## Danio rerio mat2al (S-adenosylmethionine synthase)

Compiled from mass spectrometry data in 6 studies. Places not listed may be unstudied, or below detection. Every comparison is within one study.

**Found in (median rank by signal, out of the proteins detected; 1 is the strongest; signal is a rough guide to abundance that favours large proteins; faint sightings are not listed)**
gastrointestinal tract | no. 310 of 1700 (1 study)
liver | no. 990 of 5200 (1 study)
PAC2 cells | no. 2000 of 6400 (1 study)
sperm | no. 2300 of 4700 (1 study)
larval trunk | no. 3100 of 5700 (1 study)
atrium | no. 3700 of 5300 (1 study)